# 4-Hydroxyphenylpyruvic acid

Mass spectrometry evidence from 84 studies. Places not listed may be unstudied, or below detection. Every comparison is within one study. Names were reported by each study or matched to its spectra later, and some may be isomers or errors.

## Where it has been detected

blood plasma (Homo sapiens) | 13 studies
blood serum (Homo sapiens) | 7 studies
feces (Homo sapiens) | 6 studies
blood serum (Mus musculus) | 6 studies
blood plasma (Mus musculus) | 6 studies
cecal contents (Mus musculus) | 5 studies
urine (Homo sapiens) | 4 studies
heart (Mus musculus) | 3 studies
skeletal muscle (Bos taurus) | 2 studies
cerebrospinal fluid (Homo sapiens) | 2 studies
lung (Mus musculus) | 2 studies
kidney (Mus musculus) | 2 studies
liver (Mus musculus) | 2 studies
colon contents (Mus musculus) | 2 studies
bone marrow-derived macrophages (Mus musculus) | 2 studies
blood plasma (Capra hircus) | 1 study
milk (Capra hircus) | 1 study
edible part (Daucus carota) | 1 study
edible part (Fragaria x ananassa) | 1 study
blood serum (Homo sapiens with Plasmodium falciparum) | 1 study
liver (Homo sapiens) | 1 study
HOG cells (Homo sapiens) | 1 study
intestinal lumen (Homo sapiens) | 1 study
stool (Homo sapiens) | 1 study
ovarian cancer cells (Homo sapiens) | 1 study
amniotic fluid (Homo sapiens) | 1 study
K562 cells (Homo sapiens) | 1 study
red blood cells (Homo sapiens) | 1 study
red blood cells (Homo sapiens with Babesia divergens) | 1 study
clear cell renal cell carcinoma (Homo sapiens) | 1 study
kidney (Homo sapiens) | 1 study
edible part (Malus domestica) | 1 study
cecal contents (Mus musculus with Clostridioides difficile) | 1 study
feces (Mus musculus) | 1 study
CD8+ T cells (Mus musculus) | 1 study
blood plasma (Mus musculus with Plasmodium chabaudi) | 1 study
cecum (Mus musculus with Escherichia coli) | 1 study
cecum (Mus musculus) | 1 study
Fh1fl/fl cells (Mus musculus) | 1 study
Fh1-/- cells (Mus musculus) | 1 study
kidney epithelial cells (Mus musculus) | 1 study
spleen B cells (Mus musculus) | 1 study
hypothalamus neurons (Mus musculus) | 1 study
cecal contents (Mus musculus with Eggerthella lenta) | 1 study
large intestine contents (Mus musculus) | 1 study
large intestine contents (Mus musculus with Eggerthella lenta) | 1 study
small intestine contents (Mus musculus) | 1 study
small intestine contents (Mus musculus with Eggerthella lenta) | 1 study
cultured kidney cells (Mus musculus) | 1 study
MEL cells (Mus musculus) | 1 study
small intestine (Mus musculus) | 1 study
colon mucosa (Mus musculus) | 1 study
bladder (Mus musculus) | 1 study
quadriceps muscle (Mus musculus) | 1 study
stomach contents (Mus musculus) | 1 study
proximal small intestine contents (Mus musculus) | 1 study
mid small intestine contents (Mus musculus) | 1 study
distal small intestine contents (Mus musculus) | 1 study
T cells (Mus musculus) | 1 study
edible part (Musa acuminata) | 1 study
rumen fluid (Ovis aries) | 1 study
edible part (Prunus persica) | 1 study
edible part (Pyrus communis) | 1 study
hippocampus (Rattus norvegicus) | 1 study
blood plasma (Rattus norvegicus) | 1 study
cultured cells (Saccharomyces cerevisiae) | 1 study
cultured cells (Trypanosoma brucei brucei) | 1 study
feces (microbial community with Homo sapiens) | 1 study

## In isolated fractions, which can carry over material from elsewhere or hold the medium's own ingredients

erythrocyte culture medium, culture medium (Homo sapiens) | 1 study
erythrocyte culture medium, culture medium (Homo sapiens with Babesia divergens) | 1 study
HL-1 cells, culture medium (Mus musculus) | 1 study
kidney interstitial fluid, interstitial fluid (Mus musculus) | 1 study
liver interstitial fluid, interstitial fluid (Mus musculus) | 1 study
lung interstitial fluid, interstitial fluid (Mus musculus) | 1 study
reactor water, culture medium (microbial community) | 1 study

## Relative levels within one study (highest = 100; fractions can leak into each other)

Mus musculus: lung 100, liver 46, kidney 37, heart 7
Mus musculus: kidney interstitial fluid interstitial fluid 100, liver interstitial fluid interstitial fluid 73, lung interstitial fluid interstitial fluid 40, heart interstitial fluid interstitial fluid 6

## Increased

8% hypoxia for 2 days vs normoxia — serum of mice — 2.4-fold (n=8)
mild COVID-19 vs SARS-CoV-2 negative — serum of patients tested for SARS-CoV-2 — 2.6-fold (n=17)
moderate COVID-19 vs SARS-CoV-2 negative — serum of patients tested for SARS-CoV-2 — 2.7-fold (n=15)
24 h after C. difficile challenge vs before challenge — cecal content of cefoperazone-treated adult C57BL/6 mice — 6.6-fold (n=7)
30 h after C. difficile challenge vs before challenge — cecal content of cefoperazone-treated adult C57BL/6 mice — 8.5-fold (n=7)
Babesia divergens infection vs uninfected — culture supernatant of human A+ erythrocyte cultures — 5.9-fold (n=5)
week 2 vs week 1 after diagnosis — stool of people with primary Clostridioides difficile infection — 1.6-fold (n=46)
week 4 vs week 1 after diagnosis — stool of people with primary Clostridioides difficile infection — 1.7-fold (n=36)
prenatal rapamycin vs vehicle in Tsc1 knockout — kidneys of newborn (P0) mice — 2.2-fold (n=5)
Fh1 knockout vs Fh1 floxed, both with Cas9 only — Fh1 floxed mouse kidney epithelial cells expressing Cas9 — 2.1-fold (n=3)
Babesia divergens infection vs uninfected — human A+ erythrocyte cultures (pellets) — 110-fold (n=3)

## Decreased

786-M1A metastatic renal carcinoma cells vs HK2 kidney epithelial cells — conditioned culture medium of human 786-M1A renal carcinoma cells vs conditioned culture medium of human HK2 kidney epithelial cells — 1.9-fold (n=5)
786-O renal carcinoma cells vs HK2 kidney epithelial cells — conditioned culture medium of human 786-O renal carcinoma cells vs conditioned culture medium of human HK2 kidney epithelial cells — 1.7-fold (n=5)
recurrent angina vs angina-free at 9 months after PCI — blood plasma of patients with stable angina after percutaneous coronary intervention — 1.5-fold (n=210)
maternal high-fat diet in gestation vs control diet, offspring on high-fat diet — serum of adult male C57BL/6J mice — 3.3-fold (n=7)
metronidazole vs placebo, both on high-fat diet — cecal contents of 129S1/SvImJ mice — quantified only in 129J HFD placebo (n=4)
amoxicillin vs vehicle — luminal contents of the cecum of C57BL/6 mice — 4.6-fold (n=6)
amoxicillin vs vehicle — luminal contents of the colon of C57BL/6 mice — 1.9-fold (n=5)
BAY 2402234 vs DMSO, in empty-vector cells — human HOG oligodendroglioma cells expressing empty vector — 1.7-fold (n=8)
BAY 2402234 vs DMSO, in IDH1 R132H cells — human HOG oligodendroglioma cells expressing IDH1 R132H — 1.5-fold (n=8)
nephron progenitor Tsc1 knockout vs wild type, both vehicle — kidneys of newborn (P0) mice — 2.6-fold (n=7)
Hira guide RNA sg1Hira vs Cas9 only, in Fh1 knockout cells — Fh1 floxed mouse kidney epithelial cells expressing Cas9 — 1.6-fold (n=3)
100 nM folic acid for 4 days vs 2,000 nM folic acid — mouse erythroleukemia (MEL) cells in culture — 1.6-fold (n=4)
100 nM folic acid for 8 days vs 2,000 nM folic acid — mouse erythroleukemia (MEL) cells in culture — 1.6-fold (n=3)
100 nM vs 2000 nM folic acid, both with vehicle — mouse erythroleukemia (MEL) cells — 2.8-fold (n=4)
pasture-finished vs grain-finished — cooked pectoralis profundus muscle of Black Angus cattle — 2.5-fold (n=18)

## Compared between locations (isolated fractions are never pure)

kidney vs heart — Mus musculus — 3.8-fold higher (n=8)
kidney vs heart interstitial fluid — Mus musculus interstitial fluid — 14-fold higher (n=8)
liver vs heart — Mus musculus — 4-fold higher (n=8)
liver vs heart interstitial fluid — Mus musculus interstitial fluid — 7.2-fold higher (n=8)
lung vs heart — Mus musculus — 11-fold higher (n=7)
lung vs heart interstitial fluid — Mus musculus interstitial fluid — 6.6-fold higher (n=8)